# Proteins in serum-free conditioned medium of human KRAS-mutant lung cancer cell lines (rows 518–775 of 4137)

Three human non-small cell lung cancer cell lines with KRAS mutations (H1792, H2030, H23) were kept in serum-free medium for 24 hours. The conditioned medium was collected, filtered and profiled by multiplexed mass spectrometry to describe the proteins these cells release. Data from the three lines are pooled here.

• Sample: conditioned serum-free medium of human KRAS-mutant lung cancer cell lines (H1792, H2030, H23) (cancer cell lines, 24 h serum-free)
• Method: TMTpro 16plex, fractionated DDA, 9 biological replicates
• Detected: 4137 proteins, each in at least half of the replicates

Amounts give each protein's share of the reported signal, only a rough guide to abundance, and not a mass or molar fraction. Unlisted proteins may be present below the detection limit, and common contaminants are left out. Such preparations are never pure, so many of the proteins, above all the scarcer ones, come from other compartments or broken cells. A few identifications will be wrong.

SART1 (U4/U6.U5 tri-snRNP-associated protein 1): 500 ppm, annotated in: nucleus; LRPPRC (Leucine-rich PPR motif-containing protein, mitochondrial): 490 ppm, annotated in: mitochondrion and nucleus; SPOCK1 (Testican-1): 490 ppm, annotated in: secreted and extracellular space; PDCD5 (Programmed cell death protein 5): 490 ppm; RPS10 (Small ribosomal subunit protein eS10): 490 ppm, annotated in: cytoplasm and nucleus; PFDN2 (Prefoldin subunit 2): 490 ppm, annotated in: nucleus and cytoplasm; EIF3E (Eukaryotic translation initiation factor 3 subunit E): 490 ppm, annotated in: cytoplasm and nucleus; RTCB (RNA-splicing ligase RtcB homolog): 490 ppm, annotated in: nucleus and cytoplasm; PDLIM5 (PDZ and LIM domain protein 5): 490 ppm, annotated in: postsynaptic density and presynapse; SPAG9 (C-Jun-amino-terminal kinase-interacting protein 4): 490 ppm, annotated in: cytoplasm and perinuclear region; ETF1 (Eukaryotic peptide chain release factor subunit 1): 490 ppm, annotated in: cytoplasm; CST3 (Cystatin-C): 480 ppm, annotated in: secreted; RPL8 (Large ribosomal subunit protein uL2): 480 ppm, annotated in: cytoplasm; RPL23A (Large ribosomal subunit protein uL23): 480 ppm, annotated in: cytoplasm and nucleus; RANBP1 (Ran-specific GTPase-activating protein): 480 ppm; HNRNPAB (Heterogeneous nuclear ribonucleoprotein A/B): 480 ppm, annotated in: nucleus and cytoplasm; GLO1 (Lactoylglutathione lyase): 480 ppm; CBX3 (Chromobox protein homolog 3): 480 ppm, annotated in: nucleus; PTGR1 (Prostaglandin reductase 1): 480 ppm, annotated in: cytoplasm; RPL13 (Large ribosomal subunit protein eL13): 480 ppm, annotated in: cytoplasm; ANLN (Anillin): 480 ppm, annotated in: nucleus and cytoplasm; CA2 (Carbonic anhydrase 2): 470 ppm, annotated in: cytoplasm and cell membrane; FUCA2 (Plasma alpha-L-fucosidase): 470 ppm, annotated in: secreted; HEXB (Beta-hexosaminidase subunit beta): 470 ppm, annotated in: lysosome and cytoplasmic vesicle.
PREP (Prolyl endopeptidase): 470 ppm, annotated in: cytoplasm; NLN (Neurolysin, mitochondrial): 470 ppm, annotated in: mitochondrion and cytoplasm; CLEC11A (C-type lectin domain family 11 member A): 470 ppm, annotated in: cytoplasm and secreted; PLAU (Urokinase-type plasminogen activator): 470 ppm, annotated in: secreted; AP2B1 (AP-2 complex subunit beta): 470 ppm, annotated in: cell membrane and membrane; RO60 (RNA-binding protein RO60): 470 ppm, annotated in: cytoplasm; EIF5 (Eukaryotic translation initiation factor 5): 470 ppm, annotated in: cytoplasm; ACO1 (Cytoplasmic aconitate hydratase): 470 ppm, annotated in: cytoplasm and cytosol; RPL10 (Large ribosomal subunit protein uL16): 470 ppm, annotated in: cytoplasm; IPO7 (Importin-7): 470 ppm, annotated in: cytoplasm and nucleus; UBA2 (SUMO-activating enzyme subunit 2): 460 ppm, annotated in: cytoplasm and nucleus; TMSB4X (Thymosin beta-4): 460 ppm, annotated in: cytoplasm and cytoskeleton; ALDH1A1 (Aldehyde dehydrogenase 1A1): 460 ppm, annotated in: cytoplasm and cytosol; DSG2 (Desmoglein-2): 460 ppm, annotated in: cell membrane and cell junction; DIAPH1 (Protein diaphanous homolog 1): 460 ppm, annotated in: cell membrane and cell projection; EIF3H (Eukaryotic translation initiation factor 3 subunit H): 460 ppm, annotated in: cytoplasm; SERPINB2 (Plasminogen activator inhibitor 2): 460 ppm, annotated in: cytoplasm and secreted; API5 (Apoptosis inhibitor 5): 460 ppm, annotated in: nucleus and cytoplasm; SNRPA (U1 small nuclear ribonucleoprotein A): 460 ppm, annotated in: nucleus; VPS35 (Vacuolar protein sorting-associated protein 35): 460 ppm, annotated in: cytoplasm and membrane; PRPF19 (Pre-mRNA-processing factor 19): 460 ppm, annotated in: nucleus and nucleoplasm; TPT1 (Translationally-controlled tumor protein): 460 ppm, annotated in: cytoplasm; YWHAB (14-3-3 protein beta/alpha): 460 ppm, annotated in: cytoplasm and melanosome; MCM4 (DNA replication licensing factor MCM4): 460 ppm, annotated in: nucleus and chromosome.
VASP (Vasodilator-stimulated phosphoprotein): 450 ppm, annotated in: cytoplasm and cytoskeleton; DDX17 (Probable ATP-dependent RNA helicase DDX17): 450 ppm, annotated in: nucleus and nucleolus; RPS19 (Small ribosomal subunit protein eS19): 450 ppm, annotated in: cytoplasm and nucleus; LAMC2 (Laminin subunit gamma-2): 450 ppm, annotated in: secreted and extracellular space; PSMC6 (26S proteasome regulatory subunit 10B): 450 ppm, annotated in: cytoplasm and nucleus; PSMD11 (26S proteasome non-ATPase regulatory subunit 11): 450 ppm, annotated in: nucleus and cytoplasm; ATP5F1B (ATP synthase F(1) complex subunit beta, mitochondrial): 450 ppm, annotated in: mitochondrion; TXNDC5 (Thioredoxin domain-containing protein 5): 450 ppm, annotated in: endoplasmic reticulum; ISYNA1 (Inositol-3-phosphate synthase 1): 450 ppm, annotated in: cytoplasm; CDV3 (Protein CDV3 homolog): 450 ppm, annotated in: cytoplasm; CRYZ (Quinone oxidoreductase): 450 ppm, annotated in: cytoplasm; RPL12 (Large ribosomal subunit protein uL11): 450 ppm, annotated in: cytoplasm; CAPRIN1 (Caprin-1): 450 ppm, annotated in: cytoplasm and cytoplasmic ribonucleoprotein granule; GALNT2 (Polypeptide N-acetylgalactosaminyltransferase 2): 450 ppm, annotated in: Golgi and secreted; PRSS23 (Serine protease 23): 450 ppm, annotated in: secreted; C3 (Complement C3): 450 ppm, annotated in: secreted and cell surface; SORD (Sorbitol dehydrogenase): 450 ppm, annotated in: mitochondrion and cell projection; HNRNPA3 (Heterogeneous nuclear ribonucleoprotein A3): 450 ppm, annotated in: nucleus; FUS (RNA-binding protein FUS): 450 ppm, annotated in: nucleus; SH3BGRL3 (SH3 domain-binding glutamic acid-rich-like protein 3): 440 ppm, annotated in: cytoplasm and cytosol; ST13 (Hsc70-interacting protein): 440 ppm, annotated in: cytoplasm; SARS1 (Serine--tRNA ligase, cytoplasmic): 440 ppm, annotated in: cytoplasm and nucleus; CAPN2 (Calpain-2 catalytic subunit): 440 ppm, annotated in: cytoplasm and cell membrane; WDHD1 (WD repeat and HMG-box DNA-binding protein 1): 440 ppm, annotated in: nucleus and nucleoplasm.
NAXE (NAD(P)H-hydrate epimerase): 440 ppm, annotated in: mitochondrion and secreted; ATRN (Attractin): 440 ppm, annotated in: cell membrane and secreted; LCP1 (Plastin-2): 440 ppm, annotated in: cytoplasm and cytoskeleton; ANP32A (Acidic leucine-rich nuclear phosphoprotein 32 family member A): 440 ppm, annotated in: nucleus and cytoplasm; SAE1 (SUMO-activating enzyme subunit 1): 440 ppm, annotated in: nucleus; DNPEP (Aspartyl aminopeptidase): 440 ppm, annotated in: cytoplasm; NEDD8 (Ubiquitin-like protein NEDD8): 440 ppm, annotated in: nucleus; STRAP (Serine-threonine kinase receptor-associated protein): 440 ppm, annotated in: cytoplasm and nucleus; SMS (Spermine synthase): 440 ppm; ACOT7 (Cytosolic acyl coenzyme A thioester hydrolase): 440 ppm, annotated in: cytoplasm and cytosol; ATP6AP2 (Renin receptor): 440 ppm, annotated in: endoplasmic reticulum and lysosome; GLRX3 (Glutaredoxin-3): 440 ppm, annotated in: cytoplasm and cytosol; YWHAH (14-3-3 protein eta): 430 ppm; NAP1L1 (Nucleosome assembly protein 1-like 1): 430 ppm, annotated in: nucleus and melanosome; POSTN (Periostin): 430 ppm, annotated in: Golgi and secreted; CD2AP (CD2-associated protein): 430 ppm, annotated in: cytoplasm and cytoskeleton; PSME3 (Proteasome activator complex subunit 3): 430 ppm, annotated in: nucleus and cytoplasm; COL4A2 (Collagen alpha-2(IV) chain): 430 ppm, annotated in: secreted and extracellular space; C1QBP (Complement component 1 Q subcomponent-binding protein, mitochondrial): 430 ppm, annotated in: mitochondrion and nucleus; PSMB3 (Proteasome subunit beta type-3): 430 ppm, annotated in: cytoplasm and nucleus; SNRPD2 (Small nuclear ribonucleoprotein Sm D2): 430 ppm, annotated in: cytoplasm and cytosol; PSME2 (Proteasome activator complex subunit 2): 430 ppm; SNRPG (Small nuclear ribonucleoprotein G): 430 ppm, annotated in: cytoplasm and cytosol; TFPI2 (Tissue factor pathway inhibitor 2): 430 ppm, annotated in: secreted.
EML4 (Echinoderm microtubule-associated protein-like 4): 430 ppm, annotated in: cytoplasm and cytoskeleton; AXL (Tyrosine-protein kinase receptor UFO): 430 ppm, annotated in: cell membrane; PIR (Pirin): 430 ppm, annotated in: nucleus and cytoplasm; CSDE1 (Cold shock domain-containing protein E1): 430 ppm, annotated in: cytoplasm and stress granule; PFDN6 (Prefoldin subunit 6): 430 ppm; ATP1A1 (Sodium/potassium-transporting ATPase subunit alpha-1): 430 ppm, annotated in: cell membrane and basolateral cell membrane; RAN (GTP-binding nuclear protein Ran): 420 ppm, annotated in: nucleus and cytoplasm; CDC5L (Cell division cycle 5-like protein): 420 ppm, annotated in: nucleus and cytoplasm; RPL13A (Large ribosomal subunit protein uL13): 420 ppm, annotated in: cytoplasm; UBAP2L (Ubiquitin-associated protein 2-like): 420 ppm, annotated in: nucleus and chromosome; PSMD13 (26S proteasome non-ATPase regulatory subunit 13): 420 ppm; UGGT1 (UDP-glucose:glycoprotein glucosyltransferase 1): 420 ppm, annotated in: endoplasmic reticulum; GNPDA1 (Glucosamine-6-phosphate deaminase 1): 420 ppm, annotated in: cytoplasm; G3BP1 (Ras GTPase-activating protein-binding protein 1): 420 ppm, annotated in: cytoplasm and cytosol; USP5 (Ubiquitin carboxyl-terminal hydrolase 5): 420 ppm, annotated in: cytoplasm and stress granule; ATXN2L (Ataxin-2-like protein): 420 ppm, annotated in: membrane and cytoplasm; ECH1 (Delta(3,5)-Delta(2,4)-dienoyl-CoA isomerase, mitochondrial): 420 ppm, annotated in: mitochondrion and peroxisome; CMPK1 (UMP-CMP kinase): 420 ppm, annotated in: nucleus and cytoplasm; RPL28 (Large ribosomal subunit protein eL28): 420 ppm, annotated in: cytoplasm; ERP29 (Endoplasmic reticulum resident protein 29): 420 ppm, annotated in: endoplasmic reticulum and melanosome; NIBAN2 (Protein Niban 2): 420 ppm, annotated in: cytoplasm and cytosol; MARCKS (Myristoylated alanine-rich C-kinase substrate): 420 ppm, annotated in: cell membrane and cytoplasm; CLSTN3 (Calsyntenin-3): 410 ppm, annotated in: postsynaptic cell membrane and endoplasmic reticulum; GCN1 (Stalled ribosome sensor GCN1): 410 ppm, annotated in: cytoplasm.
CARS1 (Cysteine--tRNA ligase, cytoplasmic): 410 ppm, annotated in: cytoplasm; DPP9 (Dipeptidyl peptidase 9): 410 ppm, annotated in: cytoplasm and cytosol; RANBP2 (E3 SUMO-protein ligase RanBP2): 410 ppm, annotated in: nucleus and nuclear pore complex; IDE (Insulin-degrading enzyme): 410 ppm, annotated in: cytoplasm and cytosol; NSFL1C (NSFL1 cofactor p47): 410 ppm, annotated in: nucleus and Golgi; SERPINB1 (Leukocyte elastase inhibitor): 410 ppm, annotated in: secreted and cytoplasm; SUPT6H (Transcription elongation factor SPT6): 410 ppm, annotated in: nucleus; PFAS (Phosphoribosylformylglycinamidine synthase): 410 ppm, annotated in: cytoplasm; BZW1 (eIF5-mimic protein 2): 410 ppm; BLMH (Bleomycin hydrolase): 410 ppm, annotated in: cytoplasm and cytoplasmic granule; TGFB1 (Transforming growth factor beta-1 proprotein): 410 ppm, annotated in: secreted and extracellular space; KPNA2 (Importin subunit alpha-1): 410 ppm, annotated in: cytoplasm and nucleus; DBN1 (Drebrin): 410 ppm, annotated in: cytoplasm and cell projection; CCDC80 (Coiled-coil domain-containing protein 80): 410 ppm, annotated in: secreted and extracellular space; FABP5 (Fatty acid-binding protein 5): 410 ppm, annotated in: cytoplasm and nucleus; HMGN3 (High mobility group nucleosome-binding domain-containing protein 3): 410 ppm, annotated in: nucleus; DKC1 (H/ACA ribonucleoprotein complex subunit DKC1): 410 ppm, annotated in: nucleus and nucleolus; B2M (Beta-2-microglobulin): 410 ppm, annotated in: secreted and cell surface; ICAM1 (Intercellular adhesion molecule 1): 400 ppm, annotated in: membrane; TPD52L2 (Tumor protein D54): 400 ppm; NIT2 (Omega-amidase NIT2): 400 ppm, annotated in: cytoplasm; UPF1 (Regulator of nonsense transcripts 1): 400 ppm, annotated in: cytoplasm and p-body; PEPD (Xaa-Pro dipeptidase): 400 ppm; LMO7 (LIM domain only protein 7): 400 ppm.
C1S (Complement C1s subcomponent): 400 ppm, annotated in: secreted and cell surface; RNH1 (Ribonuclease inhibitor): 400 ppm, annotated in: cytoplasm and nucleus; PSMC5 (26S proteasome regulatory subunit 8): 400 ppm, annotated in: cytoplasm and nucleus; RPL17 (Large ribosomal subunit protein uL22): 400 ppm, annotated in: cytoplasm; ACAT2 (Acetyl-CoA acetyltransferase, cytosolic): 400 ppm, annotated in: cytoplasm and cytosol; TFG (Protein TFG): 400 ppm, annotated in: endoplasmic reticulum; CUL1 (Cullin-1): 400 ppm; PPP5C (Serine/threonine-protein phosphatase 5): 400 ppm, annotated in: nucleus and cytoplasm; FBN2 (Fibrillin-2): 390 ppm, annotated in: secreted and extracellular space; SMC2 (Structural maintenance of chromosomes protein 2): 390 ppm, annotated in: nucleus and cytoplasm; CLTA (Clathrin light chain A): 390 ppm, annotated in: cytoplasmic vesicle membrane and membrane; FTL (Ferritin light chain): 390 ppm, annotated in: cytoplasmic vesicle and autophagosome; GGCT (Gamma-glutamylcyclotransferase): 390 ppm; HEXA (Beta-hexosaminidase subunit alpha): 390 ppm, annotated in: lysosome; SH3BGRL (Adapter SH3BGRL): 390 ppm, annotated in: cytoplasm and cytosol; BGN (Biglycan): 390 ppm, annotated in: secreted and extracellular space; NPC2 (NPC intracellular cholesterol transporter 2): 390 ppm, annotated in: secreted and endoplasmic reticulum; RPA1 (Replication protein A 70 kDa DNA-binding subunit): 390 ppm, annotated in: nucleus and pml body; STAT1 (Signal transducer and activator of transcription 1-alpha/beta): 390 ppm, annotated in: cytoplasm and nucleus; SLC3A2 (Amino acid transporter heavy chain SLC3A2): 390 ppm, annotated in: apical cell membrane and cell membrane; SMC4 (Structural maintenance of chromosomes protein 4): 390 ppm, annotated in: nucleus and cytoplasm; RBM25 (RNA-binding protein 25): 390 ppm, annotated in: nucleus and cytoplasm; SNW1 (SNW domain-containing protein 1): 390 ppm, annotated in: nucleus; JUP (Junction plakoglobin): 390 ppm, annotated in: cell junction and adherens junction.
PCOLCE (Procollagen C-endopeptidase enhancer 1): 380 ppm, annotated in: secreted; CCDC124 (Coiled-coil domain-containing protein 124): 380 ppm, annotated in: cytoplasm and cytoskeleton; CAPZA1 (F-actin-capping protein subunit alpha-1): 380 ppm, annotated in: cytoplasm and cytoskeleton; PPP1R12A (Protein phosphatase 1 regulatory subunit 12A): 380 ppm, annotated in: cytoplasm and cytoskeleton; CORO1B (Coronin-1B): 380 ppm, annotated in: cytoplasm and cytoskeleton; ADAM9 (Disintegrin and metalloproteinase domain-containing protein 9): 380 ppm, annotated in: cell membrane and secreted; SRSF3 (Serine/arginine-rich splicing factor 3): 380 ppm, annotated in: nucleus and cytoplasm; HPRT1 (Hypoxanthine-guanine phosphoribosyltransferase): 380 ppm, annotated in: cytoplasm; RPL30 (Large ribosomal subunit protein eL30): 380 ppm, annotated in: cytoplasm; MCM7 (DNA replication licensing factor MCM7): 380 ppm, annotated in: nucleus and chromosome; IGFBP7 (Insulin-like growth factor-binding protein 7): 380 ppm, annotated in: secreted; DYNC1I2 (Cytoplasmic dynein 1 intermediate chain 2): 380 ppm, annotated in: cytoplasm and cytoskeleton; PACSIN2 (Protein kinase C and casein kinase substrate in neurons protein 2): 380 ppm, annotated in: cytoplasm and cytoskeleton; GFPT1 (Glutamine--fructose-6-phosphate aminotransferase [isomerizing] 1): 380 ppm; TUBB (Tubulin beta chain): 380 ppm, annotated in: cytoplasm and cytoskeleton; ECM1 (Extracellular matrix protein 1): 380 ppm, annotated in: secreted and extracellular space; SSBP1 (Single-stranded DNA-binding protein, mitochondrial): 380 ppm, annotated in: mitochondrion; PCMT1 (Protein-L-isoaspartate(D-aspartate) O-methyltransferase): 380 ppm, annotated in: cytoplasm and cytosol; TXNL1 (Thioredoxin-like protein 1): 380 ppm, annotated in: cytoplasm and nucleus; BZW2 (eIF5-mimic protein 1): 380 ppm, annotated in: cytoplasm; COL6A3 (Collagen alpha-3(VI) chain): 380 ppm, annotated in: secreted and extracellular space; TES (Testin): 370 ppm, annotated in: cytoplasm and cell junction; GSN (Gelsolin): 370 ppm, annotated in: cytoplasm and cytoskeleton; PRMT5 (Protein arginine N-methyltransferase 5): 370 ppm, annotated in: cytoplasm and nucleus.
NRCAM (Neuronal cell adhesion molecule): 370 ppm, annotated in: cell membrane and cell projection; SARNP (SAP domain-containing ribonucleoprotein): 370 ppm, annotated in: nucleus; JPT2 (Jupiter microtubule associated homolog 2): 370 ppm, annotated in: cytoplasm and nucleus; SEC24C (Protein transport protein Sec24C): 370 ppm, annotated in: cytoplasmic vesicle and copii-coated vesicle membrane; FKBP10 (Peptidyl-prolyl cis-trans isomerase FKBP10): 370 ppm, annotated in: endoplasmic reticulum; DLST (Dihydrolipoyllysine-residue succinyltransferase component of 2-oxoglutarate dehydrogenase complex, mitochondrial): 370 ppm, annotated in: mitochondrion and nucleus; ANXA6 (Annexin A6): 370 ppm, annotated in: cytoplasm and melanosome; AP1G1 (AP-1 complex subunit gamma-1): 370 ppm, annotated in: Golgi and cytoplasmic vesicle; ELAVL1 (ELAV-like protein 1): 370 ppm, annotated in: cytoplasm and nucleus; CTSZ (Cathepsin Z): 370 ppm, annotated in: lysosome; SEC23A (Protein transport protein Sec23A): 370 ppm, annotated in: cytoplasmic vesicle and copii-coated vesicle membrane; CLUH (Clustered mitochondria protein homolog): 370 ppm, annotated in: cytoplasm and cytoplasmic granule; EPB41L2 (Band 4.1-like protein 2): 370 ppm, annotated in: cytoplasm and cytoskeleton; NPTX1 (Neuronal pentraxin-1): 370 ppm, annotated in: secreted and cytoplasmic vesicle; RPS7 (Small ribosomal subunit protein eS7): 370 ppm, annotated in: cytoplasm and cytoskeleton; USO1 (General vesicular transport factor p115): 370 ppm, annotated in: cytoplasm and cytosol; MYOF (Myoferlin): 370 ppm, annotated in: cell membrane and nucleus; ANPEP (Aminopeptidase N): 360 ppm, annotated in: cell membrane; RALY (RNA-binding protein Raly): 360 ppm, annotated in: nucleus; GDA (Guanine deaminase): 360 ppm; RPL19 (Large ribosomal subunit protein eL19): 360 ppm, annotated in: cytoplasm; RPL27 (Large ribosomal subunit protein eL27): 360 ppm, annotated in: cytoplasm and cytosol; ADA (Adenosine deaminase): 360 ppm, annotated in: cell membrane and cell junction; LUM (Lumican): 360 ppm, annotated in: secreted and extracellular space.
TPX2 (Targeting protein for Xklp2): 360 ppm, annotated in: nucleus and cytoplasm; KHDRBS1 (KH domain-containing, RNA-binding, signal transduction-associated protein 1): 360 ppm, annotated in: nucleus and cytoplasm; ZC3H15 (Zinc finger CCCH domain-containing protein 15): 360 ppm, annotated in: cytoplasm and nucleus; DDX42 (ATP-dependent RNA helicase DDX42): 360 ppm, annotated in: cytoplasm and nucleus; NCKAP1 (Nck-associated protein 1): 360 ppm, annotated in: cell membrane and cell projection; TSN (Translin): 360 ppm, annotated in: cytoplasm and nucleus; NACA (Nascent polypeptide-associated complex subunit alpha): 360 ppm, annotated in: cytoplasm and nucleus; STAT3 (Signal transducer and activator of transcription 3): 360 ppm, annotated in: cytoplasm and nucleus; SRRT (Serrate RNA effector molecule homolog): 360 ppm, annotated in: nucleus and nucleoplasm; U2AF2 (Splicing factor U2AF 65 kDa subunit): 360 ppm, annotated in: nucleus; COL5A1 (Collagen alpha-1(V) chain): 360 ppm, annotated in: secreted and extracellular space; GOLGB1 (Golgin subfamily B member 1): 360 ppm, annotated in: Golgi; CAVIN1 (Caveolae-associated protein 1): 360 ppm, annotated in: membrane and caveola; MTPN (Myotrophin): 360 ppm, annotated in: cytoplasm and nucleus; EDF1 (Endothelial differentiation-related factor 1): 350 ppm, annotated in: cytoplasm and nucleus; CCAR2 (Cell cycle and apoptosis regulator protein 2): 350 ppm, annotated in: nucleus and cytoplasm; PSMD12 (26S proteasome non-ATPase regulatory subunit 12): 350 ppm; SART3 (Spliceosome associated factor 3, U4/U6 recycling protein): 350 ppm, annotated in: nucleus and nucleoplasm; RCC1 (Regulator of chromosome condensation): 350 ppm, annotated in: nucleus and chromosome; LTBP3 (Latent-transforming growth factor beta-binding protein 3): 350 ppm, annotated in: secreted and extracellular space; PTPN11 (Tyrosine-protein phosphatase non-receptor type 11): 350 ppm, annotated in: cytoplasm and nucleus; REFSEQ:XP_585019 ((Bos taurus) similar to afamin): 350 ppm; SGTA (Small glutamine-rich tetratricopeptide repeat-containing protein alpha): 350 ppm, annotated in: cytoplasm and nucleus; ANP32B (Acidic leucine-rich nuclear phosphoprotein 32 family member B): 350 ppm, annotated in: nucleus and cytoplasm.
LARP1 (La-related protein 1): 350 ppm, annotated in: cytoplasm and cytoplasmic granule; EIF4H (Eukaryotic translation initiation factor 4H): 350 ppm, annotated in: cytoplasm and perinuclear region; MYH10 (Myosin-10): 350 ppm, annotated in: cell projection and lamellipodium; PFDN5 (Prefoldin subunit 5): 350 ppm, annotated in: nucleus and cytoplasm; CLTB (Clathrin light chain B): 350 ppm, annotated in: cytoplasmic vesicle membrane and membrane; EGFR (Epidermal growth factor receptor): 350 ppm, annotated in: cell membrane and endoplasmic reticulum; PTX3 (Pentraxin-related protein PTX3): 350 ppm, annotated in: secreted; DDX39B (Spliceosome RNA helicase DDX39B): 350 ppm, annotated in: nucleus and cytoplasm; BUB3 (Mitotic checkpoint protein BUB3): 350 ppm, annotated in: nucleus and chromosome; PABPC4 (Polyadenylate-binding protein 4): 350 ppm, annotated in: cytoplasm; CRK (Adapter molecule crk): 350 ppm, annotated in: cytoplasm and cell membrane; ARPC1B (Actin-related protein 2/3 complex subunit 1B): 350 ppm, annotated in: cytoplasm and cytoskeleton; ALDH9A1 (4-trimethylaminobutyraldehyde dehydrogenase): 340 ppm, annotated in: cytoplasm and cytosol; SRPX (Sushi repeat-containing protein SRPX): 340 ppm, annotated in: cell surface; GTF2I (General transcription factor II-I): 340 ppm, annotated in: cytoplasm and nucleus; RPS15A (Small ribosomal subunit protein uS8): 340 ppm, annotated in: cytoplasm and nucleus; BCAP31 (B-cell receptor-associated protein 31): 340 ppm, annotated in: endoplasmic reticulum; DDX23 (Probable ATP-dependent RNA helicase DDX23): 340 ppm, annotated in: nucleus and chromosome.